## Mus musculus Ca15 (Carbonic anhydrase 15) [Q99N23]

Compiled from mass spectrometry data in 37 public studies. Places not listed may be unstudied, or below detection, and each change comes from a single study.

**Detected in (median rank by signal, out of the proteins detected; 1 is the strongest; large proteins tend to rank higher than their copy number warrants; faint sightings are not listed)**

urine [no. 340 of 610 (4 studies, 200 to 460)]
kidney tubules [no. 1200 of 6100 (2 studies, 880 to 1500)]
glomerulus [no. 1200 of 4100 (4 studies, 300 to 2200)]
kidney [no. 1900 of 5200 (19 studies, middle half 1700 to 2200)]
pancreatic islets [no. 2700 of 5900 (5 studies, 890 to 5500)]
kidney glomerulus [no. 4800 of 8800 (1 study)]

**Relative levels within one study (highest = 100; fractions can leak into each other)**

kidney 100, liver 16, brain 11
kidney 100

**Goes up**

kidney of C57BL/6J mice | 4 weeks vs 1 week of age | 2.5x (n=10)

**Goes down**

kidney of mice with hepatocyte-specific Uox deletion and control mice | liver-specific Uox knockout vs control | 1.7x (n=6)
mouse MIN6 pancreatic beta-cells | Tmed6 knockdown vs control | 2.9x (n=4)
pancreatic islets of female mice | beta-cell Vps41 knockout vs floxed control | 5.3x (n=3)
24 h urine collections from adult LRP2(fl/fl);apoE-Cre mice | proximal tubule megalin deletion vs Cre-negative control, before cardiac arrest and CPR | 3.3x (n=2)

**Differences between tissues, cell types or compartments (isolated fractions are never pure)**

Mus musculus | kidney vs brain | 9.3x higher (n=2)
Mus musculus nuclear extract | kidney vs liver, ZT4 | quantified only in Kidney ZT4 (n=3)